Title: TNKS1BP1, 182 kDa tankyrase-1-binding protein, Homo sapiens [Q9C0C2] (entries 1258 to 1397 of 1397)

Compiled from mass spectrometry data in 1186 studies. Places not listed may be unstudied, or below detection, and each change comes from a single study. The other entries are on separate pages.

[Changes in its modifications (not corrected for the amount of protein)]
- S672 phosphorylation (Q9C0C2): FGF4 (1 h) vs untreated [human MCF-7 breast cancer cells]: 1.7x lower (n=3)
- S672 phosphorylation (Q9C0C2): z-VAD-FMK added to carfilzomib vs carfilzomib alone [human MM.1S multiple myeloma cells]: 1.7x lower (n=3)
- S672 phosphorylation (Q9C0C2): cisplatin for 24 h vs untreated, V5 control cells [human OVCAR5 ovarian cancer cells]: 1.6x higher (n=4)
- S672 phosphorylation (Q9C0C2): cisplatin for 24 h vs untreated, V5-CT45 cells [human OVCAR5 ovarian cancer cells]: 1.9x higher (n=4)
- S672 phosphorylation (Q9C0C2): USP7 inhibitor (2 h) vs untreated [human retinal pigment epithelial cells]: 1.4x lower (n=3)
- S672 phosphorylation (Q9C0C2): USP7 inhibitor (4 h) vs untreated [human retinal pigment epithelial cells]: 1.6x lower (n=2)
- S672 phosphorylation (Q9C0C2): okadaic acid vs untreated [human retinal pigment epithelial cells]: 1.3x lower (n=3)
- S672 phosphorylation (Q9C0C2): DYRK1A(WT)-SFB overexpression vs parental [human RPE-1 retinal pigment epithelial cells]: 1.4x higher (n=4)
- S672 phosphorylation (Q9C0C2): kinase-dead DYRK1A(K188R)-SFB vs wild-type DYRK1A-SFB overexpression [human RPE-1 retinal pigment epithelial cells]: 1.7x lower (n=4)
- S672 phosphorylation (Q9C0C2): 2 µM rosiglitazone vs solvent control [differentiated human SGBS adipocytes at day 12]: 1.7x lower (n=4)
- S672 phosphorylation (Q9C0C2): differentiated adipocytes (solvent) vs preadipocytes [differentiated human SGBS adipocytes at day 12 vs human SGBS preadipocytes]: 1.8x higher (n=4)
- S672 phosphorylation (Q9C0C2): 4 days vs 0 min of differentiation [human pluripotent stem cells differentiating into cerebral organoids]: 1.5x lower (n=4)
- S672 phosphorylation (Q9C0C2): 8 days vs 0 min of differentiation [human pluripotent stem cells differentiating into cerebral organoids]: 1.5x lower (n=4)
- S672 phosphorylation (Q9C0C2): 10 µM ALGERNON (72 h) vs untreated [human U251 glioblastoma cells]: 1.5x lower (n=4)
- S691 phosphorylation (Q9C0C2): hypoxia and glucose deprivation vs normoxia and glucose-replete [human 5637 bladder cancer cells]: 2.2x lower (n=3)
- S691 phosphorylation (Q9C0C2): 30 min anti-IgM stimulation vs unstimulated, both with DMSO solvent [human BL-2 Burkitt lymphoma cells]: 1.4x higher (n=2)
- S691 phosphorylation (Q9C0C2): 10% serum (10 min) vs untreated [human cardiac myocytes (HCM) in culture]: 3.4x higher (n=4)
- S691 phosphorylation (Q9C0C2): 10% serum (10 min) vs untreated [human DLD-1 cells]: 2.1x higher (n=4)
- S691 phosphorylation (Q9C0C2): 10% serum (10 min) vs untreated [human HepG2 cells]: 1.6x higher (n=4)
- S691 phosphorylation (Q9C0C2): MRTX1257 (24 h) vs DMSO [human MIA PaCa-2 pancreatic cancer cells]: 1.8x lower (n=4)
- S691 phosphorylation (Q9C0C2): 10% serum (10 min) vs untreated [human ML-1 cells]: 1.5x higher (n=4)
- S691 phosphorylation (Q9C0C2): lapatinib (24 h) vs DMSO [human OE19 oesophageal adenocarcinoma cells]: 1.9x lower (n=3)
- S691 phosphorylation (Q9C0C2): okadaic acid vs untreated [human retinal pigment epithelial cells]: 1.3x lower (n=3)
- S691 phosphorylation (Q9C0C2): MRTX1257 (24 h) vs DMSO [human SW837 colorectal cancer cells]: 1.3x lower (n=4)
- S691 phosphorylation (Q9C0C2): hypoxia and glucose deprivation vs normoxia and glucose-replete [human T24 bladder cancer cells]: 2.7x lower (n=3)
- S712 phosphorylation (Q9C0C2): MRTX1257 (24 h) vs DMSO [human MIA PaCa-2 pancreatic cancer cells]: 1.7x lower (n=4)
- S712 phosphorylation (Q9C0C2): cisplatin for 24 h vs untreated, V5-CT45 cells [human OVCAR5 ovarian cancer cells]: 2.8x lower (n=4)
- S714 phosphorylation (Q9C0C2): 10% serum (10 min) vs untreated [human cardiac myocytes (HCM) in culture]: 1000x lower (n=4)
- S762 phosphorylation (Q9C0C2): 10% serum (10 min) vs untreated [human ML-1 cells]: 7.6x lower (n=4)
- S836 phosphorylation (Q9C0C2): hypoxia and glucose deprivation vs normoxia and glucose-replete [human 5637 bladder cancer cells]: 2.1x higher (n=3)
- S836 phosphorylation (Q9C0C2): HBSS starvation (1 h) vs fed DMEM [human A549 cells]: 2.6x higher (n=6)
- S836 phosphorylation (Q9C0C2): 30 min anti-IgM stimulation vs unstimulated, both with DMSO solvent [human BL-2 Burkitt lymphoma cells]: 2.4x higher (n=2)
- S836 phosphorylation (Q9C0C2): 10% serum (10 min) vs untreated [human DLD-1 cells]: 2.1x higher (n=4)
- S836 phosphorylation (Q9C0C2): MRTX1257 (72 h) vs DMSO [human NCI-H358 lung cancer cells]: 1.6x lower (n=4)
- S836 phosphorylation (Q9C0C2): activation for 15 min vs unstimulated [human Jurkat T cells]: 1.7x higher (n=3)
- S836 phosphorylation (Q9C0C2): activation for 18 h vs unstimulated [human Jurkat T cells]: 3x lower (n=3)
- S836 phosphorylation (Q9C0C2): brigatinib (2.5 µM, 1 h) vs untreated [human OVCAR-8 ovarian cancer cells]: 2.1x lower (n=3)
- S836 phosphorylation (Q9C0C2): brigatinib (2.5 µM, 24 h) vs untreated [human OVCAR-8 ovarian cancer cells]: 2x lower (n=3)
- S836 phosphorylation (Q9C0C2): USP7 inhibitor (2 h) vs untreated [human retinal pigment epithelial cells]: 1.4x higher (n=3)
- S836 phosphorylation (Q9C0C2): USP7 inhibitor (4 h) vs untreated [human retinal pigment epithelial cells]: 1.3x higher (n=2)
- S836 phosphorylation (Q9C0C2): 2 µM rosiglitazone vs solvent control [differentiated human SGBS adipocytes at day 12]: 1.5x lower (n=4)
- S836 phosphorylation (Q9C0C2): SCF (8 min) vs untreated [human skin-derived mast cells cultured from skin]: 3.1x higher (n=3)
- S836 phosphorylation (Q9C0C2): SCF (30 min) vs untreated [human skin-derived mast cells cultured from skin]: 3.2x higher (n=3)
- S836 phosphorylation (Q9C0C2): SCF (8 min) vs untreated [human skin-derived mast cells cultured from foreskin tissue]: 3.1x higher (n=3)
- S836 phosphorylation (Q9C0C2): SCF (30 min) vs untreated [human skin-derived mast cells cultured from foreskin tissue]: 3.2x higher (n=3)
- S836 phosphorylation (Q9C0C2): LB-100 (4 µM, 12 h) vs untreated [human SW-480 colorectal adenocarcinoma cells]: 3.2x higher (n=4)
- S836 phosphorylation (Q9C0C2): ionizing irradiation vs untreated, RNA-Bee lysis [human U2OS osteosarcoma cells]: 1.8x higher (n=3)
- S851 phosphorylation (Q9C0C2): MRTX1257 (24 h) vs DMSO [human NCI-H358 lung cancer cells]: 1.4x lower (n=4)
- S851 phosphorylation (Q9C0C2): USP7 inhibitor (2 h) vs untreated [human retinal pigment epithelial cells]: 1.4x lower (n=3)
- S851 phosphorylation (Q9C0C2): USP7 inhibitor (4 h) vs untreated [human retinal pigment epithelial cells]: 1.8x lower (n=2)
- S872 phosphorylation (Q9C0C2): monkeypox virus infection (24 h) vs mock [human foreskin fibroblast HFF-1 cells]: 2.4x lower (n=5)
- S872 phosphorylation (Q9C0C2): PIM3 overexpression vs control [human liver cancer cells]: 2.2x higher (n=3)
- S872 phosphorylation (Q9C0C2): FGF4 (1 h) vs untreated [human MCF-7 breast cancer cells]: 1.7x lower (n=3)
- S872 phosphorylation (Q9C0C2): vvDD-IL2 vaccinia virus infection vs mock [human PANC-1 pancreatic carcinoma cells]: 1.9x lower (n=4)
- S872 phosphorylation (Q9C0C2): USP7 inhibitor (4 h) vs untreated [human retinal pigment epithelial cells]: 1.3x lower (n=2)
- S872 phosphorylation (Q9C0C2): differentiated adipocytes (solvent) vs preadipocytes [differentiated human SGBS adipocytes at day 12 vs human SGBS preadipocytes]: 1.7x higher (n=4)
- S882 phosphorylation (Q9C0C2): USP7 inhibitor (2 h) vs untreated [human retinal pigment epithelial cells]: 1.4x higher (n=3)
- S882 phosphorylation (Q9C0C2): USP7 inhibitor (4 h) vs untreated [human retinal pigment epithelial cells]: 1.6x higher (n=2)
- S882 phosphorylation (Q9C0C2): okadaic acid vs untreated [human retinal pigment epithelial cells]: 8.5x higher (n=3)
- S893 phosphorylation (Q9C0C2): hypoxia and glucose deprivation vs normoxia and glucose-replete [human 5637 bladder cancer cells]: 1.6x higher (n=3)
- S893 phosphorylation (Q9C0C2): CT45 siRNA vs control siRNA, carboplatin [human 59M ovarian cancer cells]: 1.6x lower (n=4)
- S893 phosphorylation (Q9C0C2): RICTOR shRNA vs scrambled shRNA, both not irradiated [human ACHN kidney cancer cells with RICTOR shRNA vs human ACHN kidney cancer cells with scrambled shRNA]: 2.3x lower (n=4)
- S893 phosphorylation (Q9C0C2): RICTOR shRNA vs scrambled shRNA, both after ionizing irradiation [human ACHN kidney cancer cells with RICTOR shRNA vs human ACHN kidney cancer cells with scrambled shRNA]: 2.5x lower (n=4)
- S893 phosphorylation (Q9C0C2): osimertinib-resistant AZR4 vs sensitive parental, both treated with 50 nM osimertinib for 1 h [human H1975 lung adenocarcinoma cells]: 1.8x higher (n=3)
- S893 phosphorylation (Q9C0C2): monkeypox virus infection (24 h) vs mock [human foreskin fibroblast HFF-1 cells]: 2.1x lower (n=5)
- S893 phosphorylation (Q9C0C2): activation for 6 h vs unstimulated [human Jurkat T cells]: 2.1x lower (n=3)
- S893 phosphorylation (Q9C0C2): PIM3 overexpression vs control [human liver cancer cells]: 1.9x higher (n=3)
- S893 phosphorylation (Q9C0C2): FGF4 (1 h) vs untreated [human MCF-7 breast cancer cells]: 2.8x lower (n=3)
- S893 phosphorylation (Q9C0C2): vvDD-IL2 vaccinia virus infection vs mock [human PANC-1 pancreatic carcinoma cells]: 1.9x lower (n=4)
- S893 phosphorylation (Q9C0C2): LB-100 (4 µM, 12 h) vs untreated [human SW-480 colorectal adenocarcinoma cells]: 1.8x higher (n=4)
- S920 phosphorylation (Q9C0C2): 30 min anti-IgM stimulation vs unstimulated, both with DMSO solvent [human BL-2 Burkitt lymphoma cells]: 2.2x higher (n=2)
- S920 phosphorylation (Q9C0C2): MRTX1257 (72 h) vs DMSO [human NCI-H358 lung cancer cells]: 1.5x lower (n=4)
- S920 phosphorylation (Q9C0C2): MRTX1257 (24 h) vs DMSO [human MIA PaCa-2 pancreatic cancer cells]: 1.3x higher (n=4)
- S920 phosphorylation (Q9C0C2): cisplatin for 24 h vs untreated, V5-CT45 cells [human OVCAR5 ovarian cancer cells]: 1.9x lower (n=4)
- S920 phosphorylation (Q9C0C2): GLP-1 (100 nM) vs buffer with 10 mM glucose [human pancreatic islets from an organ donor]: 3.5x lower (n=4)
- S920 phosphorylation (Q9C0C2): okadaic acid vs untreated [human retinal pigment epithelial cells]: 1.9x higher (n=3)
- S920 phosphorylation (Q9C0C2): DYRK1B-SFB overexpression (doxycycline, 36 h) vs DYRK1B control line [human RPE1 epithelial cells]: 2x higher (n=2)
- S920 phosphorylation (Q9C0C2): differentiated adipocytes (solvent) vs preadipocytes [differentiated human SGBS adipocytes at day 12 vs human SGBS preadipocytes]: 3.1x higher (n=4)
- S920 phosphorylation (Q9C0C2): LB-100 (4 µM, 12 h) vs untreated [human SW-480 colorectal adenocarcinoma cells]: 2.9x higher (n=4)
- S920 phosphorylation (Q9C0C2): MRTX1257 (24 h) vs DMSO [human SW837 colorectal cancer cells]: 1.4x lower (n=4)
- S936 phosphorylation (Q9C0C2): 10% serum (10 min) vs untreated [human HaCaT cells]: 1.9x higher (n=4)
- S936 phosphorylation (Q9C0C2): 10% serum (10 min) vs untreated [human ML-1 cells]: 1.9x higher (n=4)
- S936 phosphorylation (Q9C0C2): okadaic acid vs untreated [human retinal pigment epithelial cells]: 9.9x higher (n=3)
- S936 phosphorylation (Q9C0C2): 2 µM rosiglitazone vs solvent control [differentiated human SGBS adipocytes at day 12]: 2.7x higher (n=4)
- S936 phosphorylation (Q9C0C2): differentiated adipocytes (solvent) vs preadipocytes [differentiated human SGBS adipocytes at day 12 vs human SGBS preadipocytes]: 2.5x higher (n=4)
- S942 phosphorylation (Q9C0C2): 10% serum (10 min) vs untreated [human BT-474 cells]: 2.6x lower (n=4)
- S942 phosphorylation (Q9C0C2): 10% serum (10 min) vs untreated [human cardiac myocytes (HCM) in culture]: 7.6x higher (n=4)
- S942 phosphorylation (Q9C0C2): okadaic acid vs untreated [human retinal pigment epithelial cells]: 3.2x higher (n=3)
- S962 phosphorylation (Q9C0C2): vvDD-IL2 vaccinia virus infection vs mock [human PANC-1 pancreatic carcinoma cells]: 2.5x higher (n=4)
- S963 phosphorylation (Q9C0C2): vvDD-IL2 vaccinia virus infection vs mock [human PANC-1 pancreatic carcinoma cells]: 1.4x higher (n=4)
- S966 phosphorylation (Q9C0C2): 8 days vs 0 min of differentiation [human pluripotent stem cells differentiating into cerebral organoids]: 1.3x lower (n=4)
- S967 phosphorylation (Q9C0C2): DYRK1B-SFB overexpression (doxycycline, 36 h) vs DYRK1B control line [human RPE1 epithelial cells]: 1.8x higher (n=2)
- S976 phosphorylation (Q9C0C2): differentiated adipocytes (solvent) vs preadipocytes [differentiated human SGBS adipocytes at day 12 vs human SGBS preadipocytes]: 2.4x higher (n=4)
- S983 phosphorylation (Q9C0C2): CT45 siRNA vs control siRNA, untreated [human 59M ovarian cancer cells]: 1.7x lower (n=4)
- S983 phosphorylation (Q9C0C2): 30 min anti-IgM stimulation vs unstimulated, both with DMSO solvent [human BL-2 Burkitt lymphoma cells]: 2x lower (n=2)
- S983 phosphorylation (Q9C0C2): 10% serum (10 min) vs untreated [human cardiac myocytes (HCM) in culture]: 1.5x higher (n=4)
- S983 phosphorylation (Q9C0C2): Salmonella infection (30 min) vs uninfected [human HCT116 cells]: 2x higher (n=3)
- S983 phosphorylation (Q9C0C2): Salmonella infection for 2 h vs 30 min [human HCT116 cells]: 1.6x lower (n=3)
- S983 phosphorylation (Q9C0C2): monkeypox virus infection (24 h) vs mock [human foreskin fibroblast HFF-1 cells]: 2.1x lower (n=5)
- S983 phosphorylation (Q9C0C2): activation for 18 h vs unstimulated [human Jurkat T cells]: 2.7x lower (n=3)
- S983 phosphorylation (Q9C0C2): differentiated adipocytes (solvent) vs preadipocytes [differentiated human SGBS adipocytes at day 12 vs human SGBS preadipocytes]: 2.3x higher (n=4)
- S983 phosphorylation (Q9C0C2): 4 days vs 0 min of differentiation [human pluripotent stem cells differentiating into cerebral organoids]: 1.6x higher (n=4)
- S983 phosphorylation (Q9C0C2): 8 days vs 0 min of differentiation [human pluripotent stem cells differentiating into cerebral organoids]: 1.3x higher (n=4)
- S984 phosphorylation (Q9C0C2): MRTX1257 (72 h) vs DMSO [human SW837 colorectal cancer cells]: 1.3x higher (n=4)
- S987 phosphorylation (Q9C0C2): vvDD-IL2 vaccinia virus infection vs mock [human PANC-1 pancreatic carcinoma cells]: 1.6x higher (n=4)
- S987 phosphorylation (Q9C0C2): 4 days vs 0 min of differentiation [human pluripotent stem cells differentiating into cerebral organoids]: 1.5x higher (n=4)
- T1032 phosphorylation (Q9C0C2): 2 µM rosiglitazone vs solvent control [differentiated human SGBS adipocytes at day 12]: 2.7x lower (n=4)
- T1032 phosphorylation (Q9C0C2): differentiated adipocytes (solvent) vs preadipocytes [differentiated human SGBS adipocytes at day 12 vs human SGBS preadipocytes]: 3.3x higher (n=4)
- T1282 phosphorylation (Q9C0C2): HBSS starvation (1 h) vs fed DMEM [human A549 cells]: 1.7x lower (n=6)
- T1282 phosphorylation (Q9C0C2): 10% serum (10 min) vs untreated [human cardiac myocytes (HCM) in culture]: 3.4x lower (n=4)
- T1282 phosphorylation (Q9C0C2): 10% serum (10 min) vs untreated [human HaCaT cells]: 1.5x lower (n=4)
- T1282 phosphorylation (Q9C0C2): USP7 inhibitor (2 h) vs untreated [human retinal pigment epithelial cells]: 1.3x higher (n=3)
- T1282 phosphorylation (Q9C0C2): okadaic acid vs untreated [human retinal pigment epithelial cells]: 1.7x higher (n=3)
- T1282 phosphorylation (Q9C0C2): 4 days vs 0 min of differentiation [human pluripotent stem cells differentiating into cerebral organoids]: 1.5x lower (n=4)
- T1282 phosphorylation (Q9C0C2): 8 days vs 0 min of differentiation [human pluripotent stem cells differentiating into cerebral organoids]: 1.4x lower (n=4)
- T1282 phosphorylation (Q9C0C2): LB-100 (4 µM, 12 h) vs untreated [human SW-480 colorectal adenocarcinoma cells]: 3.4x higher (n=4)
- T131 phosphorylation (Q9C0C2): 30 min anti-IgM stimulation vs unstimulated, both with DMSO solvent [human BL-2 Burkitt lymphoma cells]: 2.5x higher (n=2)
- T131 phosphorylation (Q9C0C2): 10% serum (10 min) vs untreated [human BT-474 cells]: 3.1x higher (n=4)
- T131 phosphorylation (Q9C0C2): 10% serum (10 min) vs untreated [human cardiac myocytes (HCM) in culture]: 2.5x higher (n=4)
- T131 phosphorylation (Q9C0C2): 10% serum (10 min) vs untreated [human DLD-1 cells]: 3.7x higher (n=4)
- T131 phosphorylation (Q9C0C2): MRTX1257 (24 h) vs DMSO [human NCI-H358 lung cancer cells]: 2x lower (n=4)
- T131 phosphorylation (Q9C0C2): MRTX1257 (72 h) vs DMSO [human NCI-H358 lung cancer cells]: 1.5x lower (n=4)
- T131 phosphorylation (Q9C0C2): 10% serum (10 min) vs untreated [human HaCaT cells]: 2.8x higher (n=4)
- T131 phosphorylation (Q9C0C2): 10% serum (10 min) vs untreated [human HepG2 cells]: 2.9x higher (n=4)
- T131 phosphorylation (Q9C0C2): EGF 5 nM (10 min) vs unstimulated in TAMR cells [human MCF7 breast cancer cells]: 17x higher (n=3)
- T131 phosphorylation (Q9C0C2): 10% serum (10 min) vs untreated [human ML-1 cells]: 3.9x higher (n=4)
- T131 phosphorylation (Q9C0C2): LB-100 (4 µM, 12 h) vs untreated [human SW-480 colorectal adenocarcinoma cells]: 1.7x higher (n=4)
- T131 phosphorylation (Q9C0C2): hypoxia and glucose deprivation vs normoxia and glucose-replete [human T24 bladder cancer cells]: 3.6x lower (n=3)
- T239 phosphorylation (Q9C0C2): monkeypox virus infection (12 h) vs mock [human foreskin fibroblast HFF-1 cells]: 3.2x higher (n=5)
- T239 phosphorylation (Q9C0C2): 2 µM rosiglitazone vs solvent control [differentiated human SGBS adipocytes at day 12]: 14x lower (n=4)
- T239 phosphorylation (Q9C0C2): differentiated adipocytes (solvent) vs preadipocytes [differentiated human SGBS adipocytes at day 12 vs human SGBS preadipocytes]: 11x higher (n=4)
- T239 phosphorylation (Q9C0C2): MRTX1257 (72 h) vs DMSO [human SW837 colorectal cancer cells]: 1.3x higher (n=4)
- T386 and/or S387 phosphorylation (Q9C0C2): 10% serum (10 min) vs untreated [human BT-474 cells]: 2x higher (n=4)
- T710 phosphorylation (Q9C0C2): DYRK1B-SFB overexpression (doxycycline, 36 h) vs DYRK1B control line [human RPE1 epithelial cells]: 2.5x lower (n=2)
- T875 phosphorylation (Q9C0C2): monkeypox virus infection (24 h) vs mock [human foreskin fibroblast HFF-1 cells]: quantified only in mock 24 h (n=5)
- T875 phosphorylation (Q9C0C2): MRTX1257 (24 h) vs DMSO [human SW837 colorectal cancer cells]: 1.4x higher (n=4)
- T979 phosphorylation (Q9C0C2): differentiated adipocytes (solvent) vs preadipocytes [differentiated human SGBS adipocytes at day 12 vs human SGBS preadipocytes]: 2x higher (n=4)
- Y90 phosphotyrosine (Q9C0C2): BTK L528W vs wild-type BTK, both DMSO-treated [human TMD8 lymphoma cells expressing BTK]: 1.6x lower (n=2)
- Y90 phosphotyrosine (Q9C0C2): pirtobrutinib vs DMSO in wild-type BTK cells [human TMD8 lymphoma cells expressing BTK]: 2.1x lower (n=2)
- Y90 phosphotyrosine (Q9C0C2): pirtobrutinib vs DMSO in BTK L528W cells [human TMD8 lymphoma cells expressing BTK]: 2.7x lower (n=3)